## Caenorhabditis elegans pid-4 – Protein pid-4

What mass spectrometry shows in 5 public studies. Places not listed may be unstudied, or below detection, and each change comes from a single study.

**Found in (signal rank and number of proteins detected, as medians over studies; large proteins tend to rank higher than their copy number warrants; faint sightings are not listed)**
- whole animal — #2400 of 6000 (1 study)

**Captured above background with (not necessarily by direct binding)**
- DAF-16::TurboID pull-down vs control line pull-down, wild-type background — streptavidin pull-downs of biotinylated proteins from whole Caenorhabditis elegans animals — quantified only in DAF-16 wild type (n=3)
- TurboID::PRG-1 pull-down vs TurboID::PIE-1 3'UTR control — TurboID proximity-labelling pull-downs from adult Caenorhabditis elegans — 15× (n=3)
- UV-crosslinked vs non-crosslinked oligo(dT) capture, wild type — oligo(dT) pull-downs from young adult wild-type Caenorhabditis elegans worms — quantified only in WT crosslinked (n=2)
- UV-crosslinked vs non-crosslinked oligo(dT) capture, vhl-1(ok161) mutant — oligo(dT) pull-downs from young adult vhl-1(ok161) mutant Caenorhabditis elegans worms — quantified only in vhl-1 crosslinked (n=2)
- Myc-tagged PID-4 pull-down vs wild-type untagged control pull-down — anti-Myc pull-downs from Caenorhabditis elegans animals — 71× (n=4)